Title: YNL320W (Uncharacterized membrane protein YNL320W), Saccharomyces cerevisiae [P42840]

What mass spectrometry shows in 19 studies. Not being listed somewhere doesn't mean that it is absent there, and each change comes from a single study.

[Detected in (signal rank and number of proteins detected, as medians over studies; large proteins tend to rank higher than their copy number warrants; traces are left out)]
cultured cells — no. 2300 of 3900 (14 studies, middle half 1700 to 2500)

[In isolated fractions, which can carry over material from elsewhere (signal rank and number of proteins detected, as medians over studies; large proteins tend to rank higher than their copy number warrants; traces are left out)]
cultured cells, ER membranes, Rtn1 immunoisolation — no. 250 of 1600 (1 study)
cultured cells, carbonate-washed membranes — no. 740 of 2900 (1 study)

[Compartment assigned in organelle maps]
endoplasmic reticulum (UniProt gives mitochondrion) — yeast cells

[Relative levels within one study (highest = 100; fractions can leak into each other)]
fractions of cultured cells: ER membranes, Rtn1 immunoisolation 100, carbonate-washed membranes 21, crude membranes 9, whole 4
fractions of cultured cells: 6,000 g pellet 100, 3,000 g pellet 95, 1,000 g pellet 74, 12,000 g pellet 47, down to 24,000 g pellet 22

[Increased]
tunicamycin (4 h) vs untreated — wild-type Saccharomyces cerevisiae cells grown in SCD medium — 2.3× (n=4)
tunicamycin (4 h) vs untreated, in rpn4 deletion cells — wild-type Saccharomyces cerevisiae cells grown in SCD medium — 1.6× (n=4)
nitrogen limitation (C/N 50) vs carbon limitation — Saccharomyces cerevisiae chemostat cultures at dilution rate 0.2 per hour — 1.5× (n=2)
nitrogen limitation (C/N 115) vs carbon limitation — Saccharomyces cerevisiae chemostat cultures at dilution rate 0.2 per hour — 1.7× (n=2)
2 h glycerol at 37°C vs glucose, wild type — Saccharomyces cerevisiae BY4741 cells — 1.6× (n=4)
8 mM DTT (2 h) vs untreated — whole-cell homogenate of Saccharomyces cerevisiae (strain SSY122) cells grown in SCD medium — 2.1× (n=3)
2 ug/ml tunicamycin (3 h) vs untreated — whole-cell homogenate of Saccharomyces cerevisiae (strain SSY122) cells grown in SCD medium — 2.5× (n=3)

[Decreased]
desiccated and rehydrated soluble fraction vs total lysate — clarified lysate of Saccharomyces cerevisiae BY4742 cells from log-phase culture — 5.5× (n=3)

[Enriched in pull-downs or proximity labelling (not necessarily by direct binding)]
His-Hsc82 pull-down vs untagged strain pull-down — cobalt-affinity pull-downs from UV-irradiated Saccharomyces cerevisiae W303 cells — quantified only in His-Hsc82 WT (n=3)

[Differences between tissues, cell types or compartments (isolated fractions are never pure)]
Elo3-isolated ER membranes vs whole cell lysate — Saccharomyces cerevisiae cells expressing Elo3 bait grown in SCD complete medium — 16× higher (n=3)